# Bos taurus VWA8 (von Willebrand factor A domain-containing protein 8)

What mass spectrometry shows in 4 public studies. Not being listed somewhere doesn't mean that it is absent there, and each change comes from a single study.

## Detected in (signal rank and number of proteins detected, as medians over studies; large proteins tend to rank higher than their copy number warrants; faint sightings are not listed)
kidney; rank 590 of 5200 (1 study)
sperm; rank 940 of 2500 (1 study)
rumen epithelium; rank 1500 of 3000 (1 study)

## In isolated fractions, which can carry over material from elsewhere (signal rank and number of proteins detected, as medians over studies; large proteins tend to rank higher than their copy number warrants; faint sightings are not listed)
heart, mitochondria; rank 1000 of 3500 (1 study)